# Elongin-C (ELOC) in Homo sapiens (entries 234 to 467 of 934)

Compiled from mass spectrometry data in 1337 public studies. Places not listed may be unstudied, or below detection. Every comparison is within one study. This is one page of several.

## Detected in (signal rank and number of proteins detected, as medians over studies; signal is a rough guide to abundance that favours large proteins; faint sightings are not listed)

bone marrow reticulocytes; rank 560 of 1700 (1 study)
left ventricle; rank 950 of 5000 (5 studies, 630 to 1100)
SK-N-BE(2) cells; rank 1100 of 6600 (2 studies, 1000 to 1100)
pericytes (Homo sapiens with Human immunodeficiency virus 1 with Severe acute respiratory syndrome coronavirus 2); rank 1100 of 6500 (1 study)
RKO cells; rank 1000 of 5600 (8 studies, middle half 870 to 1500)
HCT116 cells; rank 920 of 4700 (32 studies, middle half 730 to 1300)
2102Ep cells; rank 760 of 3200 (1 study)
DKFZ-BT40 cells; rank 1000 of 5600 (1 study)
NBL-S cells; rank 840 of 3900 (1 study)
PEER cells; rank 790 of 3400 (1 study)
THP-1 macrophages; rank 860 of 4000 (10 studies, middle half 600 to 1100)
CD34+ hematopoietic stem/progenitor cells; rank 1100 of 7000 (1 study)
SK-N-SH cells; rank 780 of 3300 (1 study)
THP-1 cells; rank 910 of 4400 (17 studies, middle half 770 to 1100)
HUVEC; rank 1100 of 6500 (5 studies, 1000 to 1900)
OCI-AML5 cells; rank 1000 of 5900 (1 study)
U937 cells; rank 1000 of 5400 (6 studies, 590 to 2600)
HUVEC-CS cells; rank 1100 of 5900 (1 study)
left atrium; rank 1000 of 5300 (1 study)
EGI-1 cells; rank 1100 of 5800 (1 study)
pheochromocytoma cells; rank 830 of 3600 (1 study)
WaGa cells (Homo sapiens with Merkel cell polyomavirus); rank 890 of 4200 (1 study)
lung microvascular endothelial cells; rank 940 of 4600 (1 study)
143B cells; rank 930 of 4500 (1 study)
dorsolateral prefrontal cortex; rank 740 of 2800 (1 study)
astrocytes (Homo sapiens with Severe acute respiratory syndrome coronavirus 2); rank 1000 of 5600 (1 study)
cytotrophoblast progenitor cells; rank 750 of 2900 (1 study)
MIA PaCa-2 cells; rank 1000 of 5200 (12 studies, middle half 780 to 2000)
neural stem cell spheroids; rank 720 of 2600 (1 study)
liver metastasis; rank 1200 of 7000 (1 study)
differentiated SH-SY5Y cells; rank 510 of 1300 (1 study)
ovarian tumor; rank 1200 of 7300 (3 studies, 940 to 1700)
PL45 cells; rank 700 of 2500 (1 study)
Calu-3 cells (Homo sapiens with Severe acute respiratory syndrome coronavirus 2); rank 1200 of 7400 (4 studies, 540 to 2300)
DKFZ-BT66 cells; rank 1100 of 5700 (1 study)
MOLT-16 cells; rank 820 of 3400 (1 study)
LNCaP cells; rank 1100 of 6000 (7 studies, 480 to 3000)
EOL-1 cells; rank 1100 of 5900 (1 study)
AML cells; rank 1100 of 6000 (3 studies, 840 to 1100)
U-87 MG cells; rank 1000 of 5200 (4 studies, 740 to 1500)
embryonic stem cells; rank 1200 of 7100 (6 studies, 360 to 2000)
motor cortex; rank 780 of 3000 (1 study)
HAP1 cells; rank 1200 of 7000 (11 studies, middle half 710 to 1600)
granulosa cells; rank 900 of 4000 (4 studies, 730 to 1000)
vertebra bone marrow; rank 1100 of 5400 (1 study)
aortic endothelial cells; rank 1100 of 6100 (2 studies, 890 to 1400)
pelvis bone marrow; rank 1100 of 5500 (1 study)
NCI-H1650 cells; rank 830 of 3300 (1 study)
HPB-ALL cells; rank 820 of 3200 (1 study)
HSMM-C3 cells; rank 920 of 4100 (1 study)
stratum corneum; rank 860 of 3500 (1 study)
HT-1080 cells; rank 1000 of 5000 (5 studies, 500 to 1700)
A549 cells (Homo sapiens with Influenza A virus); rank 1200 of 7100 (4 studies, 210 to 4900)
H226 cells; rank 810 of 3100 (1 study)
right atrial appendage; rank 910 of 3900 (1 study)
HFF-1 cells (Homo sapiens with Monkeypox virus); rank 800 of 3000 (1 study)
MCF10A cells; rank 980 of 4500 (10 studies, middle half 810 to 1700)
platelets; rank 840 of 3300 (6 studies, 590 to 1400)
ChiPS4 cells; rank 900 of 3900 (1 study)
OCI cells; rank 780 of 2900 (1 study)
HaCaT cells; rank 920 of 3900 (7 studies, 660 to 1900)
OKF6/TERT1 cells; rank 940 of 4100 (1 study)
A2780 cells; rank 1200 of 6100 (4 studies, 910 to 1800)
A549 cells (Homo sapiens with Severe acute respiratory syndrome coronavirus 2); rank 950 of 4100 (4 studies, 430 to 1600)
22Rv1 cells; rank 1100 of 5100 (9 studies, middle half 750 to 1500)
cerebellum; rank 910 of 3700 (5 studies, 610 to 1600)
hCMEC/D3 cells; rank 1100 of 5500 (2 studies)
ECRF24 cells; rank 860 of 3300 (1 study)
articular chondrocytes; rank 1300 of 7200 (1 study)
umbilical vein endothelial cells; rank 800 of 2900 (5 studies, 630 to 2000)
SUIT-2 cells; rank 710 of 2300 (2 studies, 660 to 770)
SW48 cells; rank 870 of 3400 (1 study)
HEL92.1.7 cells; rank 1100 of 5800 (1 study)
H1975 cells; rank 820 of 3000 (1 study)
SKM-1 cells; rank 1200 of 6000 (1 study)
testicular peritubular cells; rank 760 of 2600 (2 studies, 560 to 960)
T cells; rank 870 of 3300 (4 studies, 220 to 1100)
right atrium; rank 1100 of 5200 (2 studies, 940 to 1200)
THP-1 cells (Homo sapiens with Mycobacterium marinum); rank 830 of 3100 (1 study)
HFF-1 cells (Homo sapiens with Human betaherpesvirus 5); rank 1100 of 5100 (1 study)
keratinocytes; rank 970 of 4100 (6 studies, 450 to 1700)
H441 cells; rank 1300 of 7600 (3 studies, 860 to 1700)
SK-OV-3 cells; rank 950 of 3900 (5 studies, 610 to 1700)
T24 cells; rank 1200 of 6400 (2 studies, 1100 to 1300)
SNU-C5 cells (Homo sapiens with Escherichia coli); rank 1500 of 9100 (1 study)
RPE1 cells; rank 840 of 3000 (5 studies, 560 to 1800)
LOUCY cells; rank 920 of 3600 (1 study)
AC16 cells; rank 1200 of 6500 (2 studies, 920 to 1500)
A549 cells; rank 1200 of 6200 (30 studies, middle half 810 to 1600)
NT2-D1 cells; rank 1100 of 4800 (1 study)
carotid atherosclerotic plaque; rank 1000 of 4400 (1 study)
C3A cells; rank 900 of 3400 (1 study)
trophoblast stem cells; rank 1100 of 5200 (2 studies, 1000 to 1200)
MM.1S cells; rank 1200 of 5600 (8 studies, middle half 610 to 1400)
SD-1 cells; rank 1200 of 5700 (1 study)
Caki-1 cells; rank 740 of 2300 (2 studies, 710 to 770)
myocardium; rank 820 of 2800 (1 study)
monocyte-derived macrophages; rank 1000 of 4300 (9 studies, middle half 810 to 1200)
CD8+ T cell clones; rank 830 of 2800 (1 study)
SK-N-SH cells (Homo sapiens with Severe acute respiratory syndrome coronavirus 2); rank 1100 of 4600 (1 study)
MO3.13 cells; rank 700 of 2000 (3 studies, 690 to 760)
NB4 cells; rank 1100 of 4900 (2 studies, 1000 to 1200)
cancer cell lines; rank 1300 of 6900 (2 studies, 1100 to 1600)
T-REx-293 cells; rank 1300 of 7100 (2 studies, 660 to 2000)
LM3 cells; rank 1100 of 5300 (1 study)
HPAC cells; rank 770 of 2400 (3 studies, 720 to 1900)
trophectoderm stem cells; rank 860 of 3000 (1 study)
liver sinusoidal endothelial cells; rank 1300 of 6800 (1 study)
HL-60 cells; rank 1100 of 4600 (6 studies, 230 to 2400)
dermal fibroblasts; rank 1200 of 5300 (10 studies, middle half 700 to 1500)
pancreatic ductal adenocarcinoma cells; rank 600 of 1400 (1 study)
KMS-34 cells; rank 1100 of 4700 (1 study)
HEK293T cells; rank 1100 of 5100 (48 studies, middle half 730 to 1500)
Hs 766T cells; rank 780 of 2400 (2 studies, 750 to 810)
low-grade serous ovarian carcinoma cell lines; rank 1200 of 5500 (1 study)
MEG-01 cells; rank 1400 of 7300 (2 studies, 810 to 1900)
WPMY-1 cells; rank 890 of 3100 (1 study)
JHOC-5 cells; rank 1300 of 6900 (2 studies, 1100 to 1500)
SNU-387 cells; rank 1300 of 6300 (2 studies, 600 to 2000)
CD4+CCR6+ T cells; rank 1100 of 5000 (1 study)
MDA-MB-231 cells; rank 1000 of 4100 (38 studies, middle half 820 to 2100)
gastric cancer cell lines; rank 1400 of 7500 (1 study)
Calu-3 cells; rank 1400 of 7400 (2 studies, 1300 to 1500)
HPDE cells; rank 820 of 2500 (1 study)
activated CD4+ T cells; rank 960 of 3400 (1 study)
cancer-associated fibroblasts; rank 1300 of 6700 (2 studies, 1100 to 1600)
H460 cells; rank 1100 of 4800 (2 studies, 1000 to 1200)
coronary artery smooth muscle cells; rank 980 of 3600 (2 studies, 850 to 1100)
internal thoracic artery endothelial cells; rank 900 of 3000 (1 study)
SW620 cells; rank 1300 of 6500 (5 studies, 830 to 3400)
THP-1 cells (Homo sapiens with Semliki Forest virus); rank 1100 of 4900 (1 study)
SW480 cells; rank 1300 of 6700 (8 studies, middle half 920 to 1900)
OMM2.3 cells; rank 940 of 3300 (1 study)
hippocampus; rank 1100 of 4100 (3 studies, 760 to 1400)
femoral artery; rank 990 of 3600 (1 study)
endometrial stromal cells; rank 590 of 1300 (1 study)
NCI-H292 cells; rank 1300 of 6000 (1 study)
786-O cells; rank 770 of 2200 (1 study)
circulating osteoprogenitor cells; rank 890 of 2900 (1 study)
HK-2 cells; rank 1100 of 4600 (2 studies, 330 to 1900)
SCC61 cells; rank 960 of 3300 (1 study)
TT cells; rank 1500 of 8100 (1 study)
ARPE-19 cells; rank 1400 of 6600 (2 studies, 680 to 2000)
NB1 cells; rank 1500 of 8300 (2 studies, 840 to 2200)
type 2 skeletal muscle fibers; rank 730 of 1900 (1 study)
H1688 cells; rank 780 of 2200 (1 study)
JSQ-3 cells; rank 960 of 3300 (1 study)
kidney tubular epithelial cells; rank 1600 of 9200 (1 study)
amygdala; rank 700 of 1700 (1 study)
AsPC-1 cells; rank 1100 of 4000 (3 studies, 780 to 1800)
tumor-associated macrophages; rank 1200 of 4700 (2 studies, 1100 to 1200)
LGG275 astrocytoma cells; rank 1200 of 5300 (1 study)
PNT1A cells; rank 1200 of 5300 (1 study)
aortic smooth muscle cells; rank 1200 of 5300 (1 study)
hepatic progenitor cells; rank 990 of 3400 (1 study)
C1R cells; rank 810 of 2200 (1 study)
iPSC-derived podocytes; rank 990 of 3400 (1 study)
PSN1 cells; rank 1600 of 8900 (1 study)
A549-hACE2 cells; rank 1400 of 6700 (1 study)
KG-1a cells; rank 1300 of 6000 (1 study)
LS174T cells; rank 1200 of 4700 (2 studies, 820 to 1500)
ME-1 cells; rank 1300 of 5800 (1 study)
urinary bladder; rank 1200 of 4600 (1 study)
Huh-7 Lunet cells; rank 900 of 2700 (1 study)
meningioma; rank 800 of 2100 (1 study)
Capan-2 cells; rank 850 of 2400 (3 studies, 670 to 940)
intestinal organoid monolayers (Homo sapiens with microbial community); rank 1400 of 6300 (1 study)
SET-2 cells; rank 1300 of 5900 (1 study)
A549-hACE2 cells (Homo sapiens with Severe acute respiratory syndrome coronavirus 2); rank 1400 of 6700 (1 study)
HD-MB03 cells; rank 1100 of 4300 (2 studies, 880 to 1400)
SNU-475 cells; rank 560 of 1000 (1 study)
bone marrow mesenchymal stem cells; rank 940 of 2900 (2 studies, 500 to 1400)
endothelial cells; rank 1200 of 4300 (1 study)
glioblastoma tumor; rank 990 of 3100 (1 study)
hepatic stellate cells; rank 1400 of 6400 (1 study)
VCaP cells; rank 1400 of 6300 (2 studies, 540 to 2300)
SW1463 cells; rank 1600 of 8600 (1 study)
LN-229 cells; rank 950 of 2900 (1 study)
TIG-3 cells; rank 1400 of 6700 (1 study)
naive T cells; rank 1300 of 5400 (1 study)
epithelial cells; rank 950 of 2900 (1 study)
muscle-tendon tissue; rank 970 of 3000 (1 study)
white matter; rank 1100 of 3600 (3 studies, 980 to 2500)
astrocytes (Homo sapiens with Human immunodeficiency virus 1 with Severe acute respiratory syndrome coronavirus 2); rank 1300 of 5600 (1 study)
Huh7 cells (Homo sapiens with Severe acute respiratory syndrome coronavirus 2); rank 1400 of 5900 (2 studies)
skeletal muscle myotubes; rank 1000 of 3400 (2 studies, 940 to 1200)
bone marrow mesenchymal stromal cells; rank 1200 of 4800 (2 studies, 890 to 1600)
Hs68 cells; rank 610 of 1200 (1 study)
ML-2 cells; rank 1400 of 5800 (1 study)
A-498 cells; rank 1300 of 5300 (2 studies, 740 to 1900)
skeletal muscle organoids; rank 540 of 920 (1 study)
foreskin fibroblasts; rank 980 of 3000 (3 studies, 630 to 3200)
memory T cells; rank 1300 of 5500 (1 study)
induced regulatory T cells; rank 1100 of 3500 (1 study)
lung tumor; rank 1200 of 4700 (5 studies, 490 to 2300)
OE33 cells; rank 1200 of 4600 (2 studies, 890 to 1500)
WM239A cells; rank 1500 of 7200 (1 study)
iPSC-derived microglia; rank 1500 of 6500 (3 studies, 850 to 2700)
glioblastoma cells; rank 1100 of 3600 (5 studies, 480 to 2500)
pericytes; rank 1500 of 6500 (1 study)
RPMI-8226 cells; rank 1300 of 4900 (3 studies, 620 to 1400)
PeTa cells; rank 1100 of 3700 (1 study)
hepatocyte-like cells; rank 1000 of 3300 (1 study)
epidermis; rank 790 of 1900 (1 study)
MelJuSo cells; rank 1300 of 5000 (2 studies, 1100 to 1500)
CFPAC-1 cells; rank 860 of 2200 (2 studies, 780 to 940)
Caco-2 cells; rank 1300 of 4900 (6 studies, 680 to 1800)
Huh1 cells; rank 1400 of 5900 (2 studies, 950 to 1900)
skeletal muscle fibers; rank 910 of 2400 (5 studies, 520 to 1100)
NCM460 cells; rank 680 of 1300 (1 study)
placenta barrier model; rank 1500 of 7000 (1 study)
A549 cells (Homo sapiens with Human adenovirus C serotype 5); rank 1400 of 5600 (1 study)
premotor cortex; rank 1100 of 3700 (1 study)
prostate tumor xenograft; rank 720 of 1500 (1 study)
HepG2 cells; rank 1500 of 6700 (17 studies, middle half 1100 to 1900)
heart; rank 1100 of 3500 (4 studies, 500 to 1800)
cardiac organoids; rank 1300 of 5200 (2 studies, 1100 to 1600)
H4 neuroglioma cells; rank 1100 of 3500 (1 study)
melanoma tumor; rank 980 of 2700 (1 study)
H1944 cells; rank 970 of 2700 (1 study)
iPSC-derived retinal pigment epithelium; rank 1600 of 7600 (1 study)
OE19 cells; rank 1100 of 3200 (1 study)
medulloblastoma tumor; rank 1700 of 8300 (1 study)
NCI-H838 cells; rank 1100 of 3100 (1 study)
lung; rank 1400 of 5300 (6 studies, 880 to 2200)
podocytes; rank 940 of 2400 (1 study)
thymus; rank 1000 of 3100 (1 study)
brain; rank 1400 of 5100 (3 studies, 1300 to 1700)
glioma stem cells; rank 1600 of 7000 (3 studies, 940 to 2100)
Caco-2 cells (Homo sapiens with Severe acute respiratory syndrome coronavirus 2); rank 1400 of 5100 (4 studies, 1200 to 2000)
BT-20 cells; rank 1500 of 6000 (2 studies, 820 to 2200)
epidermal keratinocytes; rank 660 of 1200 (1 study)
low-density neutrophils; rank 1100 of 3200 (1 study)
lentoid bodies; rank 1800 of 8700 (1 study)